# Vitis vinifera glutathione transferase (VIT_16s0039g00990) [F6HEA5]

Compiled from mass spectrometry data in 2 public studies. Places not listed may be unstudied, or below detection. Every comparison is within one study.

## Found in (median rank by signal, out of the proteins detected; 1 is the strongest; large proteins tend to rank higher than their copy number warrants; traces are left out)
  berry skin (Vitis vinifera with Vitis berlandieri with Vitis riparia); rank 560 of 1000 (1 study)
  berry skin; rank 660 of 940 (1 study)
  leaf (Vitis vinifera with Grapevine red blotch virus); rank 1400 of 2400 (1 study)
  young leaf (Vitis vinifera with Grapevine red blotch virus); rank 1500 of 2400 (1 study)
  leaf petiole (Vitis vinifera with Grapevine red blotch virus); rank 2800 of 4000 (1 study)